Drosophila melanogaster Kyat (FI04487p) [Q8SXC2]

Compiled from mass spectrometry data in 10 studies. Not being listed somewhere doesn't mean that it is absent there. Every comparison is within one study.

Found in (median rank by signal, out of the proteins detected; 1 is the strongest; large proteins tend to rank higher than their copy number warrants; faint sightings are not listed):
* prepupa	#1100 of 6900 (1 study)
* whole body	#840 of 4300 (2 studies, 710 to 970)
* larva	#1000 of 5100 (2 studies, 1000 to 1100)
* head	#1100 of 5100 (2 studies, 780 to 1400)
* testis	#1200 of 5700 (1 study)
* embryo	#910 of 1600 (1 study)
* flight muscle	#1200 of 2200 (1 study)

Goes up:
* RpS3 heterozygous mutant vs wild type, in wing imaginal discs of third-instar larvae of Drosophila melanogaster: 1.7-fold (n=3)

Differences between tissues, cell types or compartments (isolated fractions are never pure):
* jump muscle vs flight muscle, in Drosophila melanogaster: 2.8-fold lower (n=2)